**arsR – Transcriptional repressor, ArsR family, Staphylococcus aureus**

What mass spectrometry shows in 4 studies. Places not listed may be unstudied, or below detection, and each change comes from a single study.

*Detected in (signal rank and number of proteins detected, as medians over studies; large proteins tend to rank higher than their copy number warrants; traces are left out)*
- cultured cells [rank 1100 of 1900 (3 studies, 820 to 1100)]

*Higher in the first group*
- Staphylococcus aureus USA300 LAC wild-type cells grown in TSB; 500 µM 2,2-dipyridyl (6 h) vs untreated: 1.9x (n=3)
- cells of Staphylococcus aureus USA300 LAC grown in TSB; 6 h vs 3 h of growth: 2.1x (n=4)
- cells of Staphylococcus aureus USA300 LAC grown in TSB; 16 h vs 3 h of growth: 2.7x (n=4)
- secreted proteins from Staphylococcus aureus USA300 LAC cultures grown in TSB; 16 h vs 3 h of growth: 2.1x (n=4)